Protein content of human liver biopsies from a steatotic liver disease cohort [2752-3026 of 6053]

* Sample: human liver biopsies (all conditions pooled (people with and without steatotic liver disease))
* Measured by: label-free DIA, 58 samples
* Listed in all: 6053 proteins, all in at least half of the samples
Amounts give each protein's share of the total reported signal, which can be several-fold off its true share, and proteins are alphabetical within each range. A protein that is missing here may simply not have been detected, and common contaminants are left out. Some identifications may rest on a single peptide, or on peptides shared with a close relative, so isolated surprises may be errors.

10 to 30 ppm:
* AAMDC Mth938 domain-containing protein [Q9H7C9]
* AARSD1 Alanyl-tRNA editing protein Aarsd1 [Q9BTE6]
* ABCB1 ATP-dependent translocase ABCB1 [P08183]
* ABCC3 ATP-binding cassette sub-family C member 3 [O15438]
* ABHD11 sn-1-specific diacylglycerol lipase ABHD11 [Q8NFV4]
* ABI1 Abl interactor 1 [Q8IZP0]
* ABLIM3 Actin-binding LIM protein 3 [O94929]
* ABRAXAS2 BRISC complex subunit Abraxas 2 [Q15018]
* ACIN1 Apoptotic chromatin condensation inducer in the nucleus [Q9UKV3]
* ACMSD 2-amino-3-carboxymuconate-6-semialdehyde decarboxylase [Q8TDX5]
* ACTN3 Alpha-actinin-3 [Q08043]
* ACY3 N-acyl-aromatic-L-amino acid amidohydrolase (carboxylate-forming) [Q96HD9]
* ADD1 Alpha-adducin [P35611]
* ADD3 Gamma-adducin [Q9UEY8]
* ALG11 GDP-Man:Man(3)GlcNAc(2)-PP-Dol alpha-1,2-mannosyltransferase [Q2TAA5]
* ALG2 Alpha-1,3/1,6-mannosyltransferase ALG2 [Q9H553]
* ANKRD35 Ankyrin repeat domain-containing protein 35 [Q8N283]
* ANP32E Acidic leucine-rich nuclear phosphoprotein 32 family member E [Q9BTT0]
* APPL1 DCC-interacting protein 13-alpha [Q9UKG1]
* APPL2 DCC-interacting protein 13-beta [Q8NEU8]
* ARAF Serine/threonine-protein kinase A-Raf [P10398]
* ASAP1 Arf-GAP with SH3 domain, ANK repeat and PH domain-containing protein 1 [Q9ULH1]
* ATOX1 Copper transport protein ATOX1 [O00244]
* ATP11C Phospholipid-transporting ATPase IG [Q8NB49]
* ATP6V0A1 V-type proton ATPase 116 kDa subunit a 1 [Q93050]
* ATXN2L Ataxin-2-like protein [Q8WWM7]
* BABAM2 BRISC and BRCA1-A complex member 2 [Q9NXR7]
* BAG6 Large proline-rich protein BAG6 [P46379]
* BTD Biotinidase [P43251]
* CA5A Carbonic anhydrase 5A, mitochondrial [P35218]
* CARS1 Cysteine--tRNA ligase, cytoplasmic [P49589]
* CASK Peripheral plasma membrane protein CASK [O14936]
* CBX1 Chromobox protein homolog 1 [P83916]
* CCDC124 Coiled-coil domain-containing protein 124 [Q96CT7]
* CCDC174 Coiled-coil domain-containing protein 174 [Q6PII3]
* CCDC47 PAT complex subunit CCDC47 [Q96A33]
* CD46 Membrane cofactor protein [P15529]
* CDK5RAP3 CDK5 regulatory subunit-associated protein 3 [Q96JB5]
* CDS2 Phosphatidate cytidylyltransferase 2 [O95674]
* CELF2 CUGBP Elav-like family member 2 [O95319]
* CFD Complement factor D [P00746]
* CFHR1 Complement factor H-related protein 1 [Q03591]
* CFP Properdin [P27918]
* CHCHD2 Coiled-coil-helix-coiled-coil-helix domain-containing protein 2 [Q9Y6H1]
* CHMP4B Charged multivesicular body protein 4b [Q9H444]
* CIAPIN1 Anamorsin [Q6FI81]
* CLCC1 Chloride channel CLIC-like protein 1 [Q96S66]
* CLPTM1L Lipid scramblase CLPTM1L [Q96KA5]
* CNIH4 Protein cornichon homolog 4 [Q9P003]
* CNPY3 Protein canopy homolog 3 [Q9BT09]
* COG2 Conserved oligomeric Golgi complex subunit 2 [Q14746]
* COPS2 COP9 signalosome complex subunit 2 [P61201]
* COX20 Cytochrome c oxidase assembly protein COX20, mitochondrial [Q5RI15]
* CSNK2B Casein kinase II subunit beta [P67870]
* CST7 Cystatin-F [O76096]
* CTBS Di-N-acetylchitobiase [Q01459]
* CTNNA2 Catenin alpha-2 [P26232]
* CTPS1 CTP synthase 1 [P17812]
* CYBRD1 Plasma membrane ascorbate-dependent reductase CYBRD1 [Q53TN4]
* CYP2J2 Cytochrome P450 2J2 [P51589]
* CYRIA CYFIP-related Rac1 interactor A [Q9H0Q0]
* CYRIB CYFIP-related Rac1 interactor B [Q9NUQ9]
* D2HGDH D-2-hydroxyglutarate dehydrogenase, mitochondrial [Q8N465]
* DCAF8 DDB1- and CUL4-associated factor 8 [Q5TAQ9]
* DCTN4 Dynactin subunit 4 [Q9UJW0]
* DGUOK Deoxyguanosine kinase, mitochondrial [Q16854]
* DHODH Dihydroorotate dehydrogenase (quinone), mitochondrial [Q02127]
* DIAPH2 Protein diaphanous homolog 2 [O60879]
* DNMBP Dynamin-binding protein [Q6XZF7]
* DOCK9 Dedicator of cytokinesis protein 9 [Q9BZ29]
* DPM3 Dolichol-phosphate mannosyltransferase subunit 3 [Q9P2X0]
* DPT Dermatopontin [Q07507]
* DUT Deoxyuridine 5'-triphosphate nucleotidohydrolase, mitochondrial [P33316]
* ECPAS Proteasome adapter and scaffold protein ECM29 [Q5VYK3]
* EIF2A Eukaryotic translation initiation factor 2A [Q9BY44]
* EIF2B4 Translation initiation factor eIF2B subunit delta [Q9UI10]
* ELOVL1 Very long chain fatty acid elongase 1 [Q9BW60]
* EMC1 ER membrane protein complex subunit 1 [Q8N766]
* EMC4 ER membrane protein complex subunit 4 [Q5J8M3]
* EPB41 Protein 4.1 [P11171]
* EPM2A Laforin [O95278]
* EPS15 Epidermal growth factor receptor substrate 15 [P42566]
* FABP5 Fatty acid-binding protein 5 [Q01469]
* FAM98B Protein FAM98B [Q52LJ0]
* FBXO7 F-box only protein 7 [Q9Y3I1]
* FERMT3 Fermitin family homolog 3 [Q86UX7]
* FKBP11 Peptidyl-prolyl cis-trans isomerase FKBP11 [Q9NYL4]
* FNDC3A Fibronectin type-III domain-containing protein 3A [Q9Y2H6]
* GCAT 2-amino-3-ketobutyrate coenzyme A ligase, mitochondrial [O75600]
* GGACT Gamma-glutamylaminecyclotransferase [Q9BVM4]
* GNA13 Guanine nucleotide-binding protein subunit alpha-13 [Q14344]
* GNAQ Guanine nucleotide-binding protein G(q) subunit alpha [P50148]
* GPX2 Glutathione peroxidase 2 [P18283]
* HDDC3 Guanosine-3',5'-bis(diphosphate) 3'-pyrophosphohydrolase MESH1 [Q8N4P3]
* HIGD1A HIG1 domain family member 1A, mitochondrial [Q9Y241]
* HMGA1 High mobility group protein HMG-I/HMG-Y [P17096]
* HMGN4 High mobility group nucleosome-binding domain-containing protein 4 [O00479]
* HSD17B14 L-fucose dehydrogenase [Q9BPX1]
* IFI30 Gamma-interferon-inducible lysosomal thiol reductase [P13284]
* IFIT1 Antiviral innate immune response effector IFIT1 [P09914]
* IGKV1D-33/IGKV1-33 Immunoglobulin kappa variable 1D-33 [P01593]
* IGLV3-21 Immunoglobulin lambda variable 3-21 [P80748]
* INTS7 Integrator complex subunit 7 [Q9NVH2]
* IRF6 Interferon regulatory factor 6 [O14896]
* KCNA10 Potassium voltage-gated channel subfamily A member 10 [Q16322]
* KDSR 3-ketodihydrosphingosine reductase [Q06136]
* KIAA1217 Sickle tail protein homolog [Q5T5P2]
* KYAT3 Kynurenine--oxoglutarate transaminase 3 [Q6YP21]
* L3HYPDH Trans-3-hydroxy-L-proline dehydratase [Q96EM0]
* LAMTOR3 Ragulator complex protein LAMTOR3 [Q9UHA4]
* LARP4 La-related protein 4 [Q71RC2]
* LARS2 Leucine--tRNA ligase, mitochondrial [Q15031]
* LBP Lipopolysaccharide-binding protein [P18428]
* LETMD1 LETM1 domain-containing protein 1 [Q6P1Q0]
* LIMD1 LIM domain-containing protein 1 [Q9UGP4]
* LONP2 Lon protease homolog 2, peroxisomal [Q86WA8]
* LRRC57 Leucine-rich repeat-containing protein 57 [Q8N9N7]
* LYN Tyrosine-protein kinase Lyn [P07948]
* LZIC Protein LZIC [Q8WZA0]
* MAN2C1 Alpha-mannosidase 2C1 [Q9NTJ4]
* MAPRE1 Microtubule-associated protein RP/EB family member 1 [Q15691]
* MAPRE3 Microtubule-associated protein RP/EB family member 3 [Q9UPY8]
* MARCKS Myristoylated alanine-rich C-kinase substrate [P29966]
* MIEN1 Migration and invasion enhancer 1 [Q9BRT3]
* MLLT1 Protein ENL [Q03111]
* MOB1B/MOB1A MOB kinase activator 1B [Q7L9L4]
* MPDZ Multiple PDZ domain protein [O75970]
* MPP1 55 kDa erythrocyte membrane protein [Q00013]
* MRI1 Methylthioribose-1-phosphate isomerase [Q9BV20]
* MRPL12 Large ribosomal subunit protein bL12m [P52815]
* MRPL15 Large ribosomal subunit protein uL15m [Q9P015]
* MRPL18 Large ribosomal subunit protein uL18m [Q9H0U6]
* MRPL43 Large ribosomal subunit protein mL43 [Q8N983]
* MRPL44 Large ribosomal subunit protein mL44 [Q9H9J2]
* MRPL47 Large ribosomal subunit protein uL29m [Q9HD33]
* MRPL58 Large ribosomal subunit protein mL62 [Q14197]
* MRPS18A Large ribosomal subunit protein mL66 [Q9NVS2]
* MRPS18B Small ribosomal subunit protein mS40 [Q9Y676]
* MRPS22 Small ribosomal subunit protein mS22 [P82650]
* MTRES1 Mitochondrial transcription rescue factor 1 [Q9P0P8]
* MYCBP c-Myc-binding protein [Q99417]
* NAE1 NEDD8-activating enzyme E1 regulatory subunit [Q13564]
* NCBP1 Nuclear cap-binding protein subunit 1 [Q09161]
* NDUFAB1 Acyl carrier protein, mitochondrial [O14561]
* NECTIN2 Nectin-2 [Q92692]
* NEK9 Serine/threonine-protein kinase Nek9 [Q8TD19]
* NHLRC2 NHL repeat-containing protein 2 [Q8NBF2]
* NHLRC3 NHL repeat-containing protein 3 [Q5JS37]
* NIBAN2 Protein Niban 2 [Q96TA1]
* NLE1 Notchless protein homolog 1 [Q9NVX2]
* NT5DC1 5'-nucleotidase domain-containing protein 1 [Q5TFE4]
* NTPCR Cancer-related nucleoside-triphosphatase [Q9BSD7]
* NUDT9 ADP-ribose pyrophosphatase, mitochondrial [Q9BW91]
* NUMA1 Nuclear mitotic apparatus protein 1 [Q14980]
* NUP210 Nuclear pore membrane glycoprotein 210 [Q8TEM1]
* ODR4 Protein odr-4 homolog [Q5SWX8]
* OXSM 3-oxoacyl-[acyl-carrier-protein] synthase, mitochondrial [Q9NWU1]
* PAPSS1 Bifunctional 3'-phosphoadenosine 5'-phosphosulfate synthase 1 [O43252]
* PCDH1 Protocadherin-1 [Q08174]
* PCM1 Pericentriolar material 1 protein [Q15154]
* PDCD10 Programmed cell death protein 10 [Q9BUL8]
* PEA15 Astrocytic phosphoprotein PEA-15 [Q15121]
* PEX11B Peroxisomal membrane protein 11B [O96011]
* PIR Pirin [O00625]
* PITRM1 Presequence protease, mitochondrial [Q5JRX3]
* POLG DNA polymerase subunit gamma-1 [P54098]
* POSTN Periostin [Q15063]
* PPID Peptidyl-prolyl cis-trans isomerase D [Q08752]
* PPIL3 Peptidyl-prolyl cis-trans isomerase-like 3 [Q9H2H8]
* PPM1F Protein phosphatase 1F [P49593]
* PPP2R2D Serine/threonine-protein phosphatase 2A 55 kDa regulatory subunit B delta isoform [Q66LE6]
* PPP6C Serine/threonine-protein phosphatase 6 catalytic subunit [O00743]
* PQBP1 Polyglutamine-binding protein 1 [O60828]
* PRKAR2B cAMP-dependent protein kinase type II-beta regulatory subunit [P31323]
* PRPF6 Pre-mRNA-processing factor 6 [O94906]
* PRTN3 Myeloblastin [P24158]
* PSPC1 Paraspeckle component 1 [Q8WXF1]
* PTGES2 Prostaglandin E synthase 2 [Q9H7Z7]
* PTRHD1 Putative peptidyl-tRNA hydrolase PTRHD1 [Q6GMV3]
* QTRT1 Queuine tRNA-ribosyltransferase catalytic subunit 1 [Q9BXR0]
* RAB3GAP2 Rab3 GTPase-activating protein non-catalytic subunit [Q9H2M9]
* RAB5IF GEL complex subunit OPTI [Q9BUV8]
* RAB9A Ras-related protein Rab-9A [P51151]
* RALA Ras-related protein Ral-A [P11233]
* RBBP4 Histone-binding protein RBBP4 [Q09028]
* RECQL ATP-dependent DNA helicase Q1 [P46063]
* REXO2 Oligoribonuclease, mitochondrial [Q9Y3B8]
* RFTN1 Raftlin [Q14699]
* RHEB GTP-binding protein Rheb [Q15382]
* RHOT1 Mitochondrial Rho GTPase 1 [Q8IXI2]
* RNF40 E3 ubiquitin-protein ligase BRE1B [O75150]
* ROCK2 Rho-associated protein kinase 2 [O75116]
* RP2 Protein XRP2 [O75695]
* RPA1 Replication protein A 70 kDa DNA-binding subunit [P27694]
* RPA2 Replication protein A 32 kDa subunit [P15927]
* RRAGA Ras-related GTP-binding protein A [Q7L523]
* RRAS Ras-related protein R-Ras [P10301]
* RRAS2 Ras-related protein R-Ras2 [P62070]
* RUSF1 RUS family member 1 [Q96GQ5]
* SAE1 SUMO-activating enzyme subunit 1 [Q9UBE0]
* SCO2 Protein SCO2 homolog, mitochondrial [O43819]
* SCRIB Protein scribble homolog [Q14160]
* SDC1 Syndecan-1 [P18827]
* SELENOH Selenoprotein H [Q8IZQ5]
* SF3A3 Splicing factor 3A subunit 3 [Q12874]
* SHROOM2 Protein Shroom2 [Q13796]
* SKIC8 Superkiller complex protein 8 [Q9GZS3]
* SLC16A2 Monocarboxylate transporter 8 [P36021]
* SLC22A3 Solute carrier family 22 member 3 [O75751]
* SLC25A44 Solute carrier family 25 member 44 [Q96H78]
* SLC31A1 High affinity copper uptake protein 1 [O15431]
* SLC3A2 Amino acid transporter heavy chain SLC3A2 [P08195]
* SLC43A1 Large neutral amino acids transporter small subunit 3 [O75387]
* SMS Spermine synthase [P52788]
* SNRNP40 U5 small nuclear ribonucleoprotein 40 kDa protein [Q96DI7]
* SNRPB2 U2 small nuclear ribonucleoprotein B'' [P08579]
* SOD3 Extracellular superoxide dismutase [Cu-Zn] [P08294]
* SPNS1 Protein spinster homolog 1 [Q9H2V7]
* SPON1 Spondin-1 [Q9HCB6]
* SPTB Spectrin beta chain, erythrocytic [P11277]
* SQLE Squalene monooxygenase [Q14534]
* SRBD1 S1 RNA-binding domain-containing protein 1 [Q8N5C6]
* SRP72 Signal recognition particle subunit SRP72 [O76094]
* SSRP1 FACT complex subunit SSRP1 [Q08945]
* ST6GAL1 Beta-galactoside alpha-2,6-sialyltransferase 1 [P15907]
* STEAP4 Metalloreductase STEAP4 [Q687X5]
* STX4 Syntaxin-4 [Q12846]
* SULT1E1 Sulfotransferase 1E1 [P49888]
* SYNPO Synaptopodin [Q8N3V7]
* SZT2 KICSTOR complex protein SZT2 [Q5T011]
* TBC1D15 TBC1 domain family member 15 [Q8TC07]
* TBRG4 FAST kinase domain-containing protein 4 [Q969Z0]
* TCEA3 Transcription elongation factor A protein 3 [O75764]
* TCOF1 Treacle protein [Q13428]
* TEP1 Telomerase protein component 1 [Q99973]
* TERF2 Telomeric repeat-binding factor 2 [Q15554]
* TEX264 Testis-expressed protein 264 [Q9Y6I9]
* THNSL2 Threonine synthase-like 2 [Q86YJ6]
* TIMM17B Mitochondrial import inner membrane translocase subunit Tim17-B [O60830]
* TIPRL TIP41-like protein [O75663]
* TM9SF4 Transmembrane 9 superfamily member 4 [Q92544]
* TMEM176B Transmembrane protein 176B [Q3YBM2]
* TMX2 Thioredoxin-related transmembrane protein 2 [Q9Y320]
* TNFAIP8 Tumor necrosis factor alpha-induced protein 8 [O95379]
* TNIP1 TNFAIP3-interacting protein 1 [Q15025]
* TNS3 Tensin-3 [Q68CZ2]
* TOM1L1 TOM1-like protein 1 [O75674]
* TOR1AIP2 Torsin-1A-interacting protein 2 [Q8NFQ8]
* TPM2 Tropomyosin beta chain [P07951]
* TPR Nucleoprotein TPR [P12270]
* TRAPPC13 Trafficking protein particle complex subunit 13 [A5PLN9]
* TRMT10C tRNA methyltransferase 10 homolog C [Q7L0Y3]
* TSG101 Tumor susceptibility gene 101 protein [Q99816]
* TSNAX Translin-associated protein X [Q99598]
* U2AF1 Splicing factor U2AF 35 kDa subunit [Q01081]
* UBA2 SUMO-activating enzyme subunit 2 [Q9UBT2]
* UBE2L6 Ubiquitin/ISG15-conjugating enzyme E2 L6 [O14933]
* UBE4A Ubiquitin conjugation factor E4 A [Q14139]
* UBFD1 Ubiquitin domain-containing protein UBFD1 [O14562]
* UBXN1 UBX domain-containing protein 1 [Q04323]
* UCHL5 Ubiquitin carboxyl-terminal hydrolase isozyme L5 [Q9Y5K5]
* USP47 Ubiquitin carboxyl-terminal hydrolase 47 [Q96K76]
* USP9X Ubiquitin carboxyl-terminal hydrolase 9X [Q93008]
* VMA21 Vacuolar ATPase assembly integral membrane protein VMA21 [Q3ZAQ7]
* VPS4A Vacuolar protein sorting-associated protein 4A [Q9UN37]
* WDFY1 WD repeat and FYVE domain-containing protein 1 [Q8IWB7]
* WWP1 NEDD4-like E3 ubiquitin-protein ligase WWP1 [Q9H0M0]
* XRN2 5'-3' exoribonuclease 2 [Q9H0D6]
* YIPF4 Protein YIPF4 [Q9BSR8]
* YTHDF3 YTH domain-containing family protein 3 [Q7Z739]
* ZC3HAV1 Zinc finger CCCH-type antiviral protein 1 [Q7Z2W4]
* ZFPL1 Zinc finger protein-like 1 [O95159]
* ZFYVE19 Abscission/NoCut checkpoint regulator [Q96K21]
* ZMPSTE24 CAAX prenyl protease 1 homolog [O75844]
* ZNF326 DBIRD complex subunit ZNF326 [Q5BKZ1]